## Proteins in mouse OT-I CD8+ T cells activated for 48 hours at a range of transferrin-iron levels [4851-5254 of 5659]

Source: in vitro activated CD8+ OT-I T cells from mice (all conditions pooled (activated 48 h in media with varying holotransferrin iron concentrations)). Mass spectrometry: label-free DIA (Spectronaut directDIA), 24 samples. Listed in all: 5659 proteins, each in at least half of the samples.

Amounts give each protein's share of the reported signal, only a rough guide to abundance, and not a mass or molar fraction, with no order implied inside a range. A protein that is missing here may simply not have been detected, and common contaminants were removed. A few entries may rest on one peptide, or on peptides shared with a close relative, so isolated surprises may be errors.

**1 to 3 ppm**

| Gene | Protein |
| --- | --- |
| Aar2 | Protein AAR2 homolog |
| Acap2 | Arf-GAP with coiled-coil, ANK repeat and PH domain-containing protein 2 |
| Acot1 | Acyl-coenzyme A thioesterase 1 |
| Acox3 | Peroxisomal acyl-coenzyme A oxidase 3 |
| Adam17 | Disintegrin and metalloproteinase domain-containing protein 17 |
| Adipor2 | Adiponectin receptor protein 2 |
| Alg1 | Chitobiosyldiphosphodolichol beta-mannosyltransferase |
| Alg9 | Alpha-1,2-mannosyltransferase ALG9 |
| Ammecr1 | Nuclear protein AMMECR1 |
| Anapc13 | Anaphase-promoting complex subunit 13 |
| Ankrd27 | Ankyrin repeat domain-containing protein 27 |
| Anxa4 | Annexin A4 |
| Atf2 | Cyclic AMP-dependent transcription factor ATF-2 |
| Atn1 | Atrophin-1 |
| Bap1 | Ubiquitin carboxyl-terminal hydrolase BAP1 |
| Batf3 | Basic leucine zipper transcriptional factor ATF-like 3 |
| Bckdha | 2-oxoisovalerate dehydrogenase subunit alpha, mitochondrial |
| Bles03 | UPF0696 protein C11orf68 homolog |
| Bpnt2 | Golgi-resident adenosine 3',5'-bisphosphate 3'-phosphatase |
| Calcrl | Calcitonin gene-related peptide type 1 receptor |
| Casp7 | Caspase-7 |
| Ccdc127 | Coiled-coil domain-containing protein 127 |
| Ccdc43 | Coiled-coil domain-containing protein 43 |
| Cdca7 | Cell division cycle-associated protein 7 |
| Cenpk | Centromere protein K |
| Cep152 | Centrosomal protein of 152 kDa |
| Cep192 | Centrosomal protein 192 |
| Chm | Rab proteins geranylgeranyltransferase component A 1 |
| Chmp6 | Charged multivesicular body protein 6 |
| Cinp | Cyclin-dependent kinase 2-interacting protein |
| Ckap2l | Cytoskeleton-associated protein 2-like |
| Cmtr2 | Cap-specific mRNA (nucleoside-2'-O-)-methyltransferase 2 |
| Cox7a2l | Cytochrome c oxidase subunit 7A2-like, mitochondrial |
| Crot | Peroxisomal carnitine O-octanoyltransferase |
| Cyth2 | Cytohesin-2 |
| Cytip | Cytohesin-interacting protein |
| Dapk3 | Death-associated protein kinase 3 |
| Dctn6 | Dynactin subunit 6 |
| Dennd4c | DENN domain-containing protein 4C |
| Dgke | Diacylglycerol kinase epsilon |
| Diaph2 | Protein diaphanous homolog 2 |
| Dlgap4 | Disks large-associated protein 4 |
| Dnajb4 | DnaJ homolog subfamily B member 4 |
| Dnm3 | Dynamin-3 |
| Dsn1 | Kinetochore-associated protein DSN1 homolog |
| Elmo2 | Engulfment and cell motility protein 2 |
| Epm2aip1 | EPM2A-interacting protein 1 |
| Fahd2a | Oxaloacetate tautomerase Fahd2a, mitochondrial |
| Fam185a | Protein FAM185A |
| Fam98c | Family with sequence similarity 98, member C |
| Fars2 | Phenylalanine--tRNA ligase, mitochondrial |
| Fastkd5 | FAST kinase domain-containing protein 5, mitochondrial |
| Fbxl6 | F-box/LRR-repeat protein 6 |
| Fbxl8 | F-box/LRR-repeat protein 8 |
| Fnta | Protein farnesyltransferase/geranylgeranyltransferase type-1 subunit alpha |
| Fosl1 | Fos-related antigen 1 |
| Foxj3 | Forkhead box protein J3 |
| Gcsh | Glycine cleavage system H protein, mitochondrial |
| Gigyf1 | GRB10-interacting GYF protein 1 |
| Gmnn | Geminin |
| Gnb1 | Guanine nucleotide-binding protein G(I)/G(S)/G(T) subunit beta-1 |
| Golga4 | Golgin subfamily A member 4 |
| Golga7 | Golgin subfamily A member 7 |
| Gpat4 | Glycerol-3-phosphate acyltransferase 4 |
| Gpatch1 | G patch domain-containing protein 1 |
| Grcc10 | Protein C10 |
| Gsdmd | Gasdermin-D |
| Gstz1 | Maleylacetoacetate isomerase |
| Gtpbp10 | GTP-binding protein 10 |
| Gyg1 | Glycogenin-1 |
| H3-5 | Histone H3.3C |
| Hemgn | Hemogen |
| Hsbp1 | Heat shock factor-binding protein 1 |
| Iba57 | Iron-sulfur cluster assembly factor IBA57, mitochondrial |
| Icmt | Protein-S-isoprenylcysteine O-methyltransferase |
| Il2rb | Interleukin-2 receptor subunit beta |
| Il4r | Interleukin-4 receptor subunit alpha |
| Impact | Protein IMPACT |
| Ing2 | Inhibitor of growth protein 2 |
| Inpp1 | Inositol polyphosphate 1-phosphatase |
| Irf3 | Interferon regulatory factor 3 |
| Itga6 | Integrin alpha-6 |
| Itgb1bp1 | Integrin beta-1-binding protein 1 |
| Kansl1 | KAT8 regulatory NSL complex subunit 1 |
| Kansl2 | KAT8 regulatory NSL complex subunit 2 |
| Kcnn4 | Intermediate conductance calcium-activated potassium channel protein 4 |
| Kdm6a | Lysine-specific demethylase 6A |
| Klhl8 | Kelch-like protein 8 |
| Kmt2d | Histone-lysine N-methyltransferase 2D |
| Knstrn | Small kinetochore-associated protein |
| L2hgdh | L-2-hydroxyglutarate dehydrogenase, mitochondrial |
| Lage3 | EKC/KEOPS complex subunit Lage3 |
| Lsm1 | U6 snRNA-associated Sm-like protein LSm1 |
| Mapk8 | Mitogen-activated protein kinase 8 |
| Marchf5 | E3 ubiquitin-protein ligase MARCHF5 |
| Mbip | MAP3K12-binding inhibitory protein 1 |
| Mettl9 | Protein-L-histidine N-pros-methyltransferase |
| Mgme1 | Mitochondrial genome maintenance exonuclease 1 |
| Mrpl52 | Large ribosomal subunit protein mL52 |
| Msl1 | Male-specific lethal 1 homolog |
| Mtfr1l | Mitochondrial fission regulator 1-like |
| Mtif3 | Translation initiation factor IF-3, mitochondrial |
| Mtmr9 | Myotubularin-related protein 9 |
| Mtres1 | Mitochondrial transcription rescue factor 1 |
| Naxe | NAD(P)H-hydrate epimerase |
| Ncoa2 | Nuclear receptor coactivator 2 |
| Ncoa6 | Nuclear receptor coactivator 6 |
| Ndrg1 | Protein NDRG1 |
| Ndufaf6 | NADH dehydrogenase (ubiquinone) complex I, assembly factor 6 |
| Nfkbia | NF-kappa-B inhibitor alpha |
| Nit2 | Omega-amidase NIT2 |
| Nme3 | Nucleoside diphosphate kinase 3 |
| Nmes1 | Normal mucosa of esophagus-specific gene 1 protein |
| Nmnat1 | Nicotinamide/nicotinic acid mononucleotide adenylyltransferase 1 |
| Nr3c1 | Glucocorticoid receptor |
| Osbpl3 | Oxysterol-binding protein-related protein 3 |
| Paip2 | Polyadenylate-binding protein-interacting protein 2 |
| Parp10 | Protein mono-ADP-ribosyltransferase PARP10 |
| Pdcl | Phosducin-like protein |
| Pdp1 | [Pyruvate dehydrogenase [acetyl-transferring]]-phosphatase 1, mitochondrial |
| Per1 | Period circadian protein homolog 1 |
| Pex5 | Peroxisomal targeting signal 1 receptor |
| Pip5k1c | Phosphatidylinositol 4-phosphate 5-kinase type-1 gamma |
| Plaat3 | Phospholipase A and acyltransferase 3 |
| Pnpla6 | Patatin-like phospholipase domain-containing protein 6 |
| Polr3h | DNA-directed RNA polymerase III subunit RPC8 |
| Pop5 | Ribonuclease P/MRP protein subunit POP5 |
| Ppp1r14b | Protein phosphatase 1 regulatory subunit 14B |
| Prdm2 | PR domain-containing 2, with ZNF domain |
| Prorp | Mitochondrial ribonuclease P catalytic subunit |
| Prr14 | Proline-rich protein 14 |
| Prrc1 | Protein PRRC1 |
| Q80X32 | UPF0461 protein C5orf24 homolog |
| Q8WUR0 | Protein C19orf12 homolog |
| Rab2b | Ras-related protein Rab-2B |
| Rad23a | UV excision repair protein RAD23 homolog A |
| Ranbp17 | Ran-binding protein 17 |
| Rbbp8 | DNA endonuclease RBBP8 |
| Rbis | Ribosomal biogenesis factor |
| Rbm4 | RNA-binding protein 4 |
| Rbm43 | RNA-binding protein 43 |
| Rcbtb1 | RCC1 and BTB domain-containing protein 1 |
| Rcsd1 | CapZ-interacting protein |
| Rex1bd | Required for excision 1-B domain-containing protein |
| Rmi1 | RecQ-mediated genome instability protein 1 |
| Rps6kb1 | Ribosomal protein S6 kinase beta-1 |
| Saraf | Store-operated calcium entry-associated regulatory factor |
| Scarb1 | Scavenger receptor class B member 1 |
| Sdcbp | Syntenin-1 |
| Sdhc | Succinate dehydrogenase cytochrome b560 subunit, mitochondrial |
| Sec24d | Sec24-related gene family, member D (S. cerevisiae) |
| Sema7a | Semaphorin-7A |
| Sesn2 | Sestrin-2 |
| Sft2d2 | Vesicle transport protein SFT2B |
| Sft2d3 | Vesicle transport protein SFT2C |
| Sgo2a | Shugoshin 2A |
| Sh3bgrl | Adapter Sh3bgrl |
| Sharpin | Sharpin |
| Slc19a1 | Reduced folate transporter |
| Slc25a33 | Solute carrier family 25 member 33 |
| Slc29a1 | Equilibrative nucleoside transporter 1 |
| Slc30a5 | Proton-coupled zinc antiporter SLC30A5 |
| Slc35a2 | UDP-galactose translocator |
| Slc39a14 | Metal cation symporter ZIP14 |
| Slc6a9 | Sodium- and chloride-dependent glycine transporter 1 |
| Snap47 | Synaptosomal-associated protein 47 |
| Sp3 | Transcription factor Sp3 |
| Ss18 | Protein SSXT |
| Syap1 | Synapse-associated protein 1 |
| Tacc1 | Transforming acidic coiled-coil-containing protein 1 |
| Tbc1d5 | TBC1 domain family member 5 |
| Tbca | Tubulin-specific chaperone A |
| Thap12 | 52 kDa repressor of the inhibitor of the protein kinase |
| Tigar | Fructose-2,6-bisphosphatase TIGAR |
| Tmem126b | Complex I assembly factor TMEM126B, mitochondrial |
| Tmem14c | Transmembrane protein 14C |
| Tmem168 | Transmembrane protein 168 |
| Tmem237 | Transmembrane protein 237 |
| Tnks1bp1 | 182 kDa tankyrase-1-binding protein |
| Tor1aip2 | Torsin-1A-interacting protein 2, isoform IFRG15 |
| Tprkb | EKC/KEOPS complex subunit Tprkb |
| Trappc6b | Trafficking protein particle complex subunit 6B |
| Trim35 | E3 ubiquitin-protein ligase TRIM35 |
| Trub2 | Pseudouridylate synthase TRUB2, mitochondrial |
| Tsr2 | Pre-rRNA-processing protein TSR2 homolog |
| Ttc33 | Tetratricopeptide repeat protein 33 |
| Twsg1 | Twisted gastrulation protein homolog 1 |
| Txnrd2 | Thioredoxin reductase 2, mitochondrial |
| Ubald2 | UBA-like domain-containing protein 2 |
| Ube2z | Ubiquitin-conjugating enzyme E2 Z |
| Ugcg | Ceramide glucosyltransferase |
| Ugdh | UDP-glucose 6-dehydrogenase |
| Ung | Uracil-DNA glycosylase |
| Usp33 | Ubiquitin carboxyl-terminal hydrolase 33 |
| Usp37 | Ubiquitin carboxyl-terminal hydrolase 37 |
| Vcl | Vinculin |
| Vps37a | Vacuolar protein sorting-associated protein 37A |
| Wdr11 | WD repeat-containing protein 11 |
| Wrap73 | WD repeat-containing protein WRAP73 |
| Xdh | Xanthine dehydrogenase/oxidase |
| Zbtb33 | Transcriptional regulator Kaiso |
| Zeb1 | Zinc finger E-box-binding homeobox 1 |
| Zfyve19 | Abscission/NoCut checkpoint regulator |
| Zmynd11 | Zinc finger MYND domain-containing protein 11 |
| Znf106 | Zinc finger protein 106 |
| Zrsr2 | U2 small nuclear ribonucleoprotein auxiliary factor 35 kDa subunit-related protein 2 |
| Zzef1 | Zinc finger ZZ-type and EF-hand domain-containing protein 1 |

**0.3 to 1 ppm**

| Symbol | Protein |
| --- | --- |
| Abcb11 | Bile salt export pump |
| Abcb1a | ATP-dependent translocase ABCB1 |
| Abcb4 | Phosphatidylcholine translocator ABCB4 |
| Actr6 | Actin-related protein 6 |
| Afdn | Afadin |
| Agfg2 | Arf-GAP domain and FG repeat-containing protein 2 |
| Akt1s1 | Proline-rich AKT1 substrate 1 |
| Aldh7a1 | Alpha-aminoadipic semialdehyde dehydrogenase |
| Ankrd13a | Ankyrin repeat domain-containing protein 13A |
| Ano6 | Anoctamin-6 |
| Arid4b | AT-rich interactive domain-containing protein 4B |
| Arl14ep | ARL14 effector protein |
| Arrdc1 | Arrestin domain-containing protein 1 |
| Arsb | Arylsulfatase B |
| Asah1 | Acid ceramidase |
| Atf1 | Cyclic AMP-dependent transcription factor ATF-1 |
| Atf7 | Cyclic AMP-dependent transcription factor ATF-7 |
| Atg12 | Ubiquitin-like protein ATG12 |
| Atg13 | Autophagy-related protein 13 |
| Atox1 | Copper transport protein ATOX1 |
| Atp2c1 | Calcium-transporting ATPase type 2C member 1 |
| Atp9b | Probable phospholipid-transporting ATPase IIB |
| Atrip | ATR-interacting protein |
| Bloc1s3 | Biogenesis of lysosome-related organelles complex 1 subunit 3 |
| Brms1 | Breast cancer metastasis-suppressor 1 homolog |
| Brpf1 | Peregrin |
| Ccdc134 | Coiled-coil domain-containing protein 134 |
| Ccdc167 | Coiled-coil domain-containing protein 167 |
| Ccny | Cyclin-Y |
| Cenpp | Centromere protein P |
| Cenpt | Centromere protein T |
| Cep83 | Centrosomal protein of 83 kDa |
| Cers4 | Ceramide synthase 4 |
| Chtf8 | Chromosome transmission fidelity protein 8 homolog |
| Clec2d | C-type lectin domain family 2 member D |
| Coq3 | Ubiquinone biosynthesis O-methyltransferase, mitochondrial |
| Cox10 | Protoheme IX farnesyltransferase, mitochondrial |
| Crls1 | Cardiolipin synthase (CMP-forming) |
| Crtam | Cytotoxic and regulatory T-cell molecule |
| Cryzl1 | Quinone oxidoreductase-like protein 1 |
| Cst7 | Cystatin-F |
| Cyb5r4 | Cytochrome b5 reductase 4 |
| Daglb | Diacylglycerol lipase-beta |
| Dcun1d3 | DCN1-like protein 3 |
| Ddx59 | Probable ATP-dependent RNA helicase DDX59 |
| Dennd11 | DENN domain-containing protein 11 |
| Derpc | Decreased expression in renal and prostate cancer protein |
| Dgkh | Diacylglycerol kinase eta |
| Dhrsx | Polyprenol dehydrogenase |
| Dis3l2 | DIS3-like exonuclease 2 |
| Dna2 | DNA replication ATP-dependent helicase/nuclease DNA2 |
| Dnttip1 | Deoxynucleotidyltransferase terminal-interacting protein 1 |
| Dpcd | Protein DPCD |
| Elf2 | ETS-related transcription factor Elf-2 |
| Epc2 | Enhancer of polycomb homolog 2 |
| Epn1 | Epsin-1 |
| Ercc6 | DNA excision repair protein ERCC-6 |
| Ergic2 | Endoplasmic reticulum-Golgi intermediate compartment protein 2 |
| Etv3 | ETS translocation variant 3 |
| F8a1 | 40-kDa huntingtin-associated protein |
| Fam118b | Protein FAM118B |
| Fbxo22 | F-box only protein 22 |
| Fbxo45 | F-box/SPRY domain-containing protein 1 |
| Fem1b | Protein fem-1 homolog B |
| Fkbp11 | Peptidyl-prolyl cis-trans isomerase FKBP11 |
| Flcn | Folliculin |
| Foxred1 | FAD-dependent oxidoreductase domain-containing protein 1 |
| Galnt6 | Polypeptide N-acetylgalactosaminyltransferase 6 |
| Gan | Gigaxonin |
| Glrx | Glutaredoxin-1 |
| Gltp | Glycolipid transfer protein |
| Gstt3 | Glutathione S-transferase theta-3 |
| Gtpbp8 | GTP-binding protein 8 |
| Guf1 | Translation factor Guf1, mitochondrial |
| Gusb | Beta-glucuronidase |
| H6pd | GDH/6PGL endoplasmic bifunctional protein |
| Haspin | Serine/threonine-protein kinase haspin |
| Herc1 | HECT and RLD domain-containing E3 ubiquitin protein ligase family member 1 |
| Hrob | Homologous recombination OB-fold protein |
| Idh1 | Isocitrate dehydrogenase [NADP] cytoplasmic |
| Ifit3 | Interferon-induced protein with tetratricopeptide repeats 3 |
| Ift80 | Intraflagellar transport protein 80 homolog |
| Ing5 | Inhibitor of growth protein 5 |
| Ipo13 | Importin-13 |
| Irf1 | Interferon regulatory factor 1 |
| Itfg1 | T-cell immunomodulatory protein |
| Jup | Junction plakoglobin |
| Klhdc2 | Kelch domain-containing protein 2 |
| Ksr1 | Kinase suppressor of Ras 1 |
| Lamp1 | Lysosome-associated membrane glycoprotein 1 |
| Lipt1 | Lipoyl amidotransferase LIPT1, mitochondrial |
| Llgl1 | Lethal(2) giant larvae protein homolog 1 |
| Lrrc8a | Volume-regulated anion channel subunit LRRC8A |
| Lyrm7 | Complex III assembly factor LYRM7 |
| Mad2l1bp | MAD2L1-binding protein |
| Mapkap1 | Target of rapamycin complex 2 subunit MAPKAP1 |
| Marchf6 | E3 ubiquitin-protein ligase MARCHF6 |
| Mcrs1 | Microspherule protein 1 |
| Med25 | Mediator of RNA polymerase II transcription subunit 25 |
| Med7 | Mediator of RNA polymerase II transcription subunit 7 |
| Mfap3 | Microfibril-associated glycoprotein 3 |
| Mfn1 | Mitofusin-1 |
| Mib1 | E3 ubiquitin-protein ligase MIB1 |
| Mis18bp1 | Mis18-binding protein 1 |
| Mitd1 | MIT domain-containing protein 1 |
| Mrps18c | Small ribosomal subunit protein bS18m |
| Mtg2 | Mitochondrial ribosome-associated GTPase 2 |
| Mvd | Diphosphomevalonate decarboxylase |
| Mvk | Mevalonate kinase |
| Nagpa | N-acetylglucosamine-1-phosphodiester alpha-N-acetylglucosaminidase |
| Nfe2l1 | Endoplasmic reticulum membrane sensor NFE2L1 |
| Nhlrc2 | NHL repeat-containing protein 2 |
| Pacsin1 | Protein kinase C and casein kinase substrate in neurons protein 1 |
| Pagr1a | PAXIP1-associated glutamate-rich protein 1A |
| Pced1b | PC-esterase domain-containing protein 1B |
| Pcgf5 | Polycomb group RING finger protein 5 |
| Pcyox1 | Prenylcysteine oxidase 1 |
| Pcyox1l | Prenylcysteine oxidase 1-like |
| Pex6 | Peroxisomal ATPase PEX6 |
| Pfkm | ATP-dependent 6-phosphofructokinase, muscle type |
| Pitpnm1 | Membrane-associated phosphatidylinositol transfer protein 1 |
| Pnkd | Probable thioesterase PNKD |
| Polr2m | DNA-directed RNA polymerase II subunit GRINL1A |
| Ppp1r11 | E3 ubiquitin-protein ligase PPP1R11 |
| Ppp4r1 | Serine/threonine-protein phosphatase 4 regulatory subunit 1 |
| Ptbp2 | Polypyrimidine tract-binding protein 2 |
| Q8VE95 | UPF0598 protein C8orf82 homolog |
| R3hdm4 | R3H domain-containing protein 4 |
| Rab28 | Ras-related protein Rab-28 |
| Rab33b | Ras-related protein Rab-33B |
| Rad17 | Cell cycle checkpoint protein RAD17 |
| Rai14 | Ankycorbin |
| Rap2a | Ras-related protein Rap-2a |
| Rin3 | Ras and Rab interactor 3 |
| Rinl | Ras and Rab interactor-like protein |
| Rnf115 | E3 ubiquitin-protein ligase RNF115 |
| Rnf170 | E3 ubiquitin-protein ligase RNF170 |
| Rnf220 | E3 ubiquitin-protein ligase Rnf220 |
| Rnpep | Aminopeptidase B |
| Rtel1 | Regulator of telomere elongation helicase 1 |
| Sac3d1 | SAC3 domain-containing protein 1 |
| Sacs | Sacsin |
| Sec22a | Vesicle-trafficking protein SEC22a |
| Sfxn2 | Sideroflexin-2 |
| Sgf29 | SAGA-associated factor 29 |
| Sgk3 | Serine/threonine-protein kinase Sgk3 |
| Sin3b | Paired amphipathic helix protein Sin3b |
| Sipa1l1 | Signal-induced proliferation-associated 1-like protein 1 |
| Slc25a16 | Solute carrier family 25 member 16 |
| Slc30a6 | Zinc transporter 6 |
| Slfn8 | Schlafen family member 8 |
| Smad1/Smad5 | Mothers against decapentaplegic homolog 1 |
| Smad3 | Mothers against decapentaplegic homolog 3 |
| Smpd2 | Sphingomyelin phosphodiesterase 2 |
| Snapc1 | snRNA-activating protein complex subunit 1 |
| Snapin | SNARE-associated protein Snapin |
| Sntb2 | Beta-2-syntrophin |
| Snx18 | Sorting nexin-18 |
| Spry1 | Protein sprouty homolog 1 |
| St14 | Suppressor of tumorigenicity 14 protein homolog |
| Stard3 | StAR-related lipid transfer protein 3 |
| Stk11ip | Serine/threonine-protein kinase 11-interacting protein |
| Sytl1 | Synaptotagmin-like protein 1 |
| Syvn1 | E3 ubiquitin-protein ligase synoviolin |
| Szt2 | KICSTOR complex protein SZT2 |
| Tada2b | Transcriptional adaptor 2B |
| Tank | TRAF family member-associated NF-kappa-B activator |
| Tbcc | Tubulin-specific chaperone C |
| Tbcel | Tubulin-specific chaperone cofactor E-like protein |
| Tcf12 | Transcription factor 12 |
| Terf1 | Telomeric repeat-binding factor 1 |
| Tex2 | Testis-expressed protein 2 |
| Tktl2 | Transketolase-like protein 2 |
| Tmc8 | Transmembrane channel-like protein 8 |
| Tmem106b | Transmembrane protein 106B |
| Tmem120a | Transmembrane protein 120A |
| Tmem128 | Transmembrane protein 128 |
| Tnfaip3 | Tumor necrosis factor alpha-induced protein 3 |
| Tnfrsf4 | Tumor necrosis factor receptor superfamily member 4 |
| Tollip | Toll-interacting protein |
| Tonsl | Tonsoku-like protein |
| Tor3a | Torsin-3A |
| Tpst1 | Protein-tyrosine sulfotransferase 1 |
| Tsc1 | Hamartin |
| Tsc2 | Tuberin |
| Tvp23b | Golgi apparatus membrane protein TVP23 homolog B |
| Uap1l1 | UDP-N-acetylhexosamine pyrophosphorylase-like protein 1 |
| Ugp2 | UTP--glucose-1-phosphate uridylyltransferase |
| Urgcp | Up-regulator of cell proliferation |
| Usp46/Usp12 | Ubiquitin carboxyl-terminal hydrolase 46 |
| Vamp2 | Vesicle-associated membrane protein 2 |
| Yif1a | Protein YIF1A |
| Zbtb11 | Zinc finger and BTB domain-containing protein 11 |
| Zbtb2 | Zinc finger and BTB domain-containing 2 |
| Zbtb8os | Protein archease |
| Zdhhc5 | Palmitoyltransferase ZDHHC5 |
| Znf346 | Zinc finger protein 346 |